## Platelet-derived growth factor receptor beta (PDGFRB) in Equus caballus

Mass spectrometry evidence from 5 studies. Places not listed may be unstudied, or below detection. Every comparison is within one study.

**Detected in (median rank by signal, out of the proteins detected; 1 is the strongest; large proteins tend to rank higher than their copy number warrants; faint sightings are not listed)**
• myofibroblasts — #570 of 3200 (1 study)
• superficial digital flexor tendon — #1100 of 4600 (1 study)
• common digital extensor tendon — #1300 of 3800 (1 study)
• deep digital flexor tendon — #1400 of 3900 (1 study)
• left ventricle — #1700 of 4500 (1 study)
• right ventricle — #1800 of 4600 (1 study)
• left atrium — #1600 of 3500 (2 studies, 1400 to 1800)
• right atrium — #1800 of 3900 (2 studies, 1600 to 2000)